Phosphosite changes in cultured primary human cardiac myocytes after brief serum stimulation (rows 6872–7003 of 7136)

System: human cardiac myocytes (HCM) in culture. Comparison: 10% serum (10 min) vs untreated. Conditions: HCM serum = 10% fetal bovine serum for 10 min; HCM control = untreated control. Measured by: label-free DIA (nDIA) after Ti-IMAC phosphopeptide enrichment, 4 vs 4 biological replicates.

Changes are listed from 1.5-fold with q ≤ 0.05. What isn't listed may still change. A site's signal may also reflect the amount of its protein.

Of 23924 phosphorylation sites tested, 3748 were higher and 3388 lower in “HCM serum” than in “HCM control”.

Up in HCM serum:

| gene | residue | accession | protein | factor | replicates agreeing | q |
| --- | --- | --- | --- | --- | --- | --- |
| PATZ1 | S243 | Q9HBE1 | POZ-, AT hook-, and zinc finger-containing protein 1 | 1.6-fold | 4/4 | 0.006 |
| RAP1GDS1 | S597 | P52306 | Rap1 GTPase-GDP dissociation stimulator 1 | 1.6-fold | 4/4 | 0.01 |
| NFATC4 | S264 | Q14934 | Nuclear factor of activated T-cells, cytoplasmic 4 | 1.6-fold | 4/4 | 0.03 |
| CHAMP1 | S173 | Q96JM3 | Chromosome alignment-maintaining phosphoprotein 1 | 1.6-fold | 4/4 | 0.002 |
| PKN2 | T533 | Q16513 | Serine/threonine-protein kinase N2 | 1.6-fold | 4/4 | 0.006 |
| HNRNPF | S104 | P52597 | Heterogeneous nuclear ribonucleoprotein F | 1.6-fold | 4/4 | 0.002 |
| CREB1 | S128 | P16220 | Cyclic AMP-responsive element-binding protein 1 | 1.6-fold | 4/4 | 0.01 |
| STK10 | S417 | O94804 | Serine/threonine-protein kinase 10 | 1.6-fold | 4/4 | 0.02 |
| GATAD2B | S486 | Q8WXI9 | Transcriptional repressor p66-beta | 1.6-fold | 4/4 | 0.0004 |
| SETBP1 | S611 | Q9Y6X0 | SET-binding protein | 1.6-fold | 4/4 | 0.03 |
| R3HDM1 | S973 | Q15032 | R3H domain-containing protein 1 | 1.6-fold | 4/4 | 0.0006 |
| HAUS6 | T584 | Q7Z4H7 | HAUS augmin-like complex subunit 6 | 1.6-fold | 4/4 | 0.001 |
| RHBDF1 | T302 | Q96CC6 | Inactive rhomboid protein 1 | 1.6-fold | 4/4 | 0.01 |
| PTK2 | S890 | Q05397 | Focal adhesion kinase 1 | 1.6-fold | 4/4 | 0.04 |
| PTK2 | S887 | Q05397 | Focal adhesion kinase 1 | 1.6-fold | 4/4 | 0.04 |
| EPN1 | S447 | Q9Y6I3 | Epsin-1 | 1.6-fold | 4/4 | 0.006 |
| SCRIB | S835 | Q14160 | Protein scribble homolog | 1.6-fold | 4/4 | 7e-05 |
| CAD | S1038 | P27708 | Multifunctional protein CAD | 1.6-fold | 4/4 | 0.009 |
| SH2B1 | S96 | Q9NRF2 | SH2B adapter protein 1 | 1.6-fold | 4/4 | 0.02 |
| RICTOR | S1101 | Q6R327 | Rapamycin-insensitive companion of mTOR | 1.6-fold | 4/4 | 0.02 |
| TRIM15 | S6 | Q9C019 | E3 ubiquitin-protein ligase TRIM15 | 1.6-fold | 4/4 | 0.01 |
| GIGYF1 | S862 | O75420 | GRB10-interacting GYF protein 1 | 1.6-fold | 4/4 | 0.004 |
| USP51 | S356 | Q70EK9 | Ubiquitin carboxyl-terminal hydrolase 51 | 1.6-fold | 4/4 | 0.05 |
| MPRIP | S294 | Q6WCQ1 | Myosin phosphatase Rho-interacting protein | 1.6-fold | 4/4 | 0.02 |
| PPP1R14A | S128 | Q96A00 | Protein phosphatase 1 regulatory subunit 14A | 1.6-fold | 4/4 | 0.0005 |
| HUWE1 | S2595 | Q7Z6Z7 | E3 ubiquitin-protein ligase HUWE1 | 1.6-fold | 4/4 | 0.003 |
| MEX3C | S320 | Q5U5Q3 | RNA-binding E3 ubiquitin-protein ligase MEX3C | 1.6-fold | 4/4 | 0.002 |
| TLN1 | T941 | Q9Y490 | Talin-1 | 1.6-fold | 4/4 | 0.03 |
| OPTN | S173 | Q96CV9 | Optineurin | 1.6-fold | 4/4 | 0.03 |
| TNS1 | T985 | Q9HBL0 | Tensin-1 | 1.6-fold | 4/4 | 0.004 |
| ARHGAP12 | S423 | Q8IWW6 | Rho GTPase-activating protein 12 | 1.6-fold | 4/4 | 0.0004 |
| NCK1 | S85 | P16333 | SH2/SH3 adapter protein NCK1 | 1.6-fold | 4/4 | 0.002 |
| IER3 | S31 | P46695 | Radiation-inducible immediate-early gene IEX-1 | 1.6-fold | 4/4 | 0.001 |
| CD44 | S686 | P16070 | CD44 antigen | 1.6-fold | 4/4 | 0.0007 |
| TAGLN | Y193 | Q01995 | Transgelin | 1.6-fold | 4/4 | 0.008 |
| MTM1 | S588 | Q13496 | Myotubularin | 1.6-fold | 4/4 | 0.002 |
| PKN2 | T516 | Q16513 | Serine/threonine-protein kinase N2 | 1.6-fold | 4/4 | 0.02 |
| PPP1R18 | S432 | Q6NYC8 | Phostensin | 1.6-fold | 4/4 | 6e-05 |
| DIP2B | S259 | Q9P265 | Disco-interacting protein 2 homolog B | 1.6-fold | 4/4 | 0.006 |
| TJP2 | S986 | Q9UDY2 | Tight junction protein 2 | 1.6-fold | 4/4 | 0.0002 |
| CAMKK2 | S511 | Q96RR4 | Calcium/calmodulin-dependent protein kinase kinase 2 | 1.6-fold | 4/4 | 0.0003 |
| KIF16B | S566 | Q96L93 | Kinesin-like protein KIF16B | 1.6-fold | 4/4 | 0.02 |
| PUM1 | S806 | Q14671 | Pumilio homolog 1 | 1.6-fold | 4/4 | 0.003 |
| TRO | S155 | Q12816 | Trophinin | 1.6-fold | 4/4 | 0.0006 |
| SART1 | S448 | O43290 | U4/U6.U5 tri-snRNP-associated protein 1 | 1.6-fold | 4/4 | 0.001 |
| RPS6KB1 | T444 | P23443 | Ribosomal protein S6 kinase beta-1 | 1.6-fold | 4/4 | 0.008 |
| HBP1 | S380 | O60381 | HMG box-containing protein 1 | 1.6-fold | 4/4 | 0.0009 |
| FKBP15 | S346 | Q5T1M5 | FK506-binding protein 15 | 1.6-fold | 4/4 | 7e-05 |
| BAZ2A | S1397 | Q9UIF9 | Bromodomain adjacent to zinc finger domain protein 2A | 1.6-fold | 4/4 | 0.0001 |
| SNX1 | S188 | Q13596 | Sorting nexin-1 | 1.6-fold | 4/4 | 0.03 |
| AHNAK2 | S3408 | Q8IVF2 | Protein AHNAK2 | 1.6-fold | 4/4 | 0.009 |
| PBX2 | S395 | P40425 | Pre-B-cell leukemia transcription factor 2 | 1.6-fold | 4/4 | 0.0008 |
| TEAD3 | S148 | Q99594 | Transcriptional enhancer factor TEF-5 | 1.6-fold | 4/4 | 0.0004 |
| MATR3 | S4 | P43243 | Matrin-3 | 1.6-fold | 4/4 | 0.01 |
| PDE1C | S148 | Q14123 | Dual specificity calcium/calmodulin-dependent 3',5'-cyclic nucleotide phosphodiesterase 1C | 1.6-fold | 4/4 | 0.001 |
| MYO5A | S1652 | Q9Y4I1 | Unconventional myosin-Va | 1.6-fold | 4/4 | 0.002 |
| FRMD8 | S439 | Q9BZ67 | FERM domain-containing protein 8 | 1.6-fold | 4/4 | 0.006 |
| HNRNPK | S379 | P61978 | Heterogeneous nuclear ribonucleoprotein K | 1.6-fold | 4/4 | 0.0003 |
| ATXN1L | S615 | P0C7T5 | Ataxin-1-like | 1.6-fold | 4/4 | 0.03 |
| CHAMP1 | S603 | Q96JM3 | Chromosome alignment-maintaining phosphoprotein 1 | 1.6-fold | 4/4 | 0.003 |
| ARHGEF12 | S41 | Q9NZN5 | Rho guanine nucleotide exchange factor 12 | 1.6-fold | 4/4 | 0.001 |
| UBR1 | T21 | Q8IWV7 | E3 ubiquitin-protein ligase UBR1 | 1.6-fold | 4/4 | 3e-05 |
| UBE3B | S419 | Q7Z3V4 | Ubiquitin-protein ligase E3B | 1.6-fold | 4/4 | 0.002 |
| TP53BP1 | S366 | Q12888 | TP53-binding protein 1 | 1.6-fold | 4/4 | 4e-05 |
| BICD2 | S608 | Q8TD16 | Protein bicaudal D homolog 2 | 1.6-fold | 4/4 | 0.02 |
| TBC1D4 | S318 | O60343 | TBC1 domain family member 4 | 1.6-fold | 4/4 | 0.007 |
| POTEF | S1068 | A5A3E0 | POTE ankyrin domain family member F | 1.6-fold | 4/4 | 0.03 |
| PYM1 | S117 | Q9BRP8 | Partner of Y14 and mago | 1.6-fold | 4/4 | 0.0003 |
| STARD13 | S589 | Q9Y3M8 | StAR-related lipid transfer protein 13 | 1.6-fold | 4/4 | 0.0009 |
| CCNY | S25 | Q8ND76 | Cyclin-Y | 1.6-fold | 4/4 | 0.0002 |
| UBA1 | S13 | P22314 | Ubiquitin-like modifier-activating enzyme 1 | 1.6-fold | 4/4 | 0.004 |
| MKI67 | S2223 | P46013 | Proliferation marker protein Ki-67 | 1.6-fold | 4/4 | 0.02 |
| ATF2 | S307 | P15336 | Cyclic AMP-dependent transcription factor ATF-2 | 1.6-fold | 4/4 | 0.0006 |
| SDCBP | S88 | O00560 | Syntenin-1 | 1.6-fold | 4/4 | 0.04 |
| ATP2B4 | S1153 | P23634 | Plasma membrane calcium-transporting ATPase 4 | 1.6-fold | 4/4 | 0.005 |
| AHNAK2 | S4634 | Q8IVF2 | Protein AHNAK2 | 1.6-fold | 4/4 | 0.01 |
| SOX8 | S327 | P57073 | Transcription factor SOX-8 | 1.6-fold | 4/4 | 0.007 |
| DTX3L | S202 | Q8TDB6 | E3 ubiquitin-protein ligase DTX3L | 1.6-fold | 4/4 | 0.0004 |
| TBC1D22A | S167 | Q8WUA7 | TBC1 domain family member 22A | 1.6-fold | 4/4 | 0.0002 |
| COPE | S13 | O14579 | Coatomer subunit epsilon | 1.6-fold | 4/4 | 0.002 |
| ARID1A | S1604 | O14497 | AT-rich interactive domain-containing protein 1A | 1.6-fold | 4/4 | 0.007 |
| MAP1S | S546 | Q66K74 | Microtubule-associated protein 1S | 1.6-fold | 4/4 | 0.002 |
| KGD4 | S90 | P82909 | Alpha-ketoglutarate dehydrogenase component 4 | 1.6-fold | 4/4 | 0.03 |
| AKAP13 | T2467 | Q12802 | A-kinase anchor protein 13 | 1.6-fold | 4/4 | 0.002 |
| SUFU | S342 | Q9UMX1 | Suppressor of fused homolog | 1.6-fold | 4/4 | 0.01 |
| PHC2 | S751 | Q8IXK0 | Polyhomeotic-like protein 2 | 1.6-fold | 4/4 | 0.01 |
| RHBDF2 | S113 | Q6PJF5 | Inactive rhomboid protein 2 | 1.6-fold | 4/4 | 0.003 |
| R3HDM1 | S111 | Q15032 | R3H domain-containing protein 1 | 1.6-fold | 4/4 | 0.0004 |
| DENND4C | S973 | Q5VZ89 | DENN domain-containing protein 4C | 1.6-fold | 4/4 | 0.02 |
| TP53BP1 | S119 | Q12888 | TP53-binding protein 1 | 1.6-fold | 4/4 | 0.009 |
| HELZ | S1620 | P42694 | Probable helicase with zinc finger domain | 1.6-fold | 4/4 | 0.004 |
| TRPM4 | S1103 | Q8TD43 | Transient receptor potential cation channel subfamily M member 4 | 1.6-fold | 4/4 | 0.01 |
| CHAMP1 | S319 | Q96JM3 | Chromosome alignment-maintaining phosphoprotein 1 | 1.6-fold | 4/4 | 0.0006 |
| CHAMP1 | S308 | Q96JM3 | Chromosome alignment-maintaining phosphoprotein 1 | 1.6-fold | 4/4 | 0.0006 |
| ASXL2 | S1154 | Q76L83 | Putative Polycomb group protein ASXL2 | 1.6-fold | 4/4 | 0.02 |
| NFATC4 | S213 | Q14934 | Nuclear factor of activated T-cells, cytoplasmic 4 | 1.6-fold | 4/4 | 0.04 |
| NFATC4 | S217 | Q14934 | Nuclear factor of activated T-cells, cytoplasmic 4 | 1.6-fold | 4/4 | 0.04 |
| RAPGEF2 | S1176 | Q9Y4G8 | Rap guanine nucleotide exchange factor 2 | 1.6-fold | 4/4 | 0.003 |
| TULP4 | S1343 | Q9NRJ4 | Tubby-related protein 4 | 1.6-fold | 4/4 | 0.002 |
| RPRD2 | S485 | Q5VT52 | Regulation of nuclear pre-mRNA domain-containing protein 2 | 1.6-fold | 4/4 | 0.04 |
| DENND4A | S1015 | Q7Z401 | C-myc promoter-binding protein | 1.6-fold | 4/4 | 0.0003 |
| KIDINS220 | S1555 | Q9ULH0 | Kinase D-interacting substrate of 220 kDa | 1.6-fold | 4/4 | 0.04 |
| ARHGEF18 | T1148 | Q6ZSZ5 | Rho guanine nucleotide exchange factor 18 | 1.6-fold | 4/4 | 0.04 |
| INPP5F | S793 | Q9Y2H2 | Phosphatidylinositide phosphatase SAC2 | 1.6-fold | 4/4 | 0.007 |
| SNX2 | S117 | O60749 | Sorting nexin-2 | 1.6-fold | 4/4 | 0.001 |
| PDE4DIP | T704 | Q5VU43 | Myomegalin | 1.6-fold | 4/4 | 0.04 |
| DYNC1LI2 | S446 | O43237 | Cytoplasmic dynein 1 light intermediate chain 2 | 1.6-fold | 4/4 | 0.0007 |
| GIGYF1 | S638 | O75420 | GRB10-interacting GYF protein 1 | 1.6-fold | 4/4 | 0.0006 |
| RALGAPA1 | S711 | Q6GYQ0 | Ral GTPase-activating protein subunit alpha-1 | 1.6-fold | 4/4 | 0.004 |
| BCL9 | S104 | O00512 | B-cell CLL/lymphoma 9 protein | 1.6-fold | 4/4 | 0.02 |
| AKAP12 | S371 | Q02952 | A-kinase anchor protein 12 | 1.6-fold | 4/4 | 0.0006 |
| SH3RF1 | S801 | Q7Z6J0 | E3 ubiquitin-protein ligase SH3RF1 | 1.6-fold | 4/4 | 0.007 |
| ARHGEF12 | S178 | Q9NZN5 | Rho guanine nucleotide exchange factor 12 | 1.6-fold | 4/4 | 0.0009 |
| SPAG9 | T276 | O60271 | C-Jun-amino-terminal kinase-interacting protein 4 | 1.6-fold | 4/4 | 0.005 |
| HMGN3 | S31 | Q15651 | High mobility group nucleosome-binding domain-containing protein 3 | 1.6-fold | 4/4 | 0.04 |
| MLLT11 | S84 | Q13015 | Protein AF1q | 1.6-fold | 4/4 | 0.03 |
| SLC7A11 | S26 | Q9UPY5 | Cystine/glutamate transporter | 1.6-fold | 4/4 | 0.03 |
| ESYT2 | S693 | A0FGR8 | Extended synaptotagmin-2 | 1.6-fold | 4/4 | 0.009 |
| RB1CC1 | S653 | Q8TDY2 | RB1-inducible coiled-coil protein 1 | 1.6-fold | 4/4 | 0.004 |
| KTN1 | S75 | Q86UP2 | Kinectin | 1.6-fold | 4/4 | 0.0005 |
| PCBP2 | S272 | Q15366 | Poly(rC)-binding protein 2 | 1.6-fold | 4/4 | 0.0009 |
| MICAL3 | S1310 | Q7RTP6 | [F-actin]-monooxygenase MICAL3 | 1.6-fold | 4/4 | 0.001 |
| VPS54 | S8 | Q9P1Q0 | Vacuolar protein sorting-associated protein 54 | 1.6-fold | 4/4 | 8e-05 |
| ZC3H3 | S408 | Q8IXZ2 | Zinc finger CCCH domain-containing protein 3 | 1.6-fold | 4/4 | 0.009 |
| TPD52L2 | S12 | O43399 | Tumor protein D54 | 1.6-fold | 4/4 | 0.004 |
| AHNAK | S793 | Q09666 | Neuroblast differentiation-associated protein AHNAK | 1.6-fold | 4/4 | 0.002 |
| MDC1 | T1548 | Q14676 | Mediator of DNA damage checkpoint protein 1 | 1.6-fold | 4/4 | 0.02 |
| JPT1 | S131 | Q9UK76 | Jupiter microtubule associated homolog 1 | 1.6-fold | 4/4 | 5e-05 |
| NEK1 | S653 | Q96PY6 | Serine/threonine-protein kinase Nek1 | 1.6-fold | 4/4 | 0.01 |
| TNS2 | S1003 | Q63HR2 | Tensin-2 | 1.6-fold | 4/4 | 0.0001 |
| CEP170B | S655 | Q9Y4F5 | Centrosomal protein of 170 kDa protein B | 1.6-fold | 4/4 | 0.0002 |
| MED12 | S1258 | Q93074 | Mediator of RNA polymerase II transcription subunit 12 | 1.6-fold | 4/4 | 0.01 |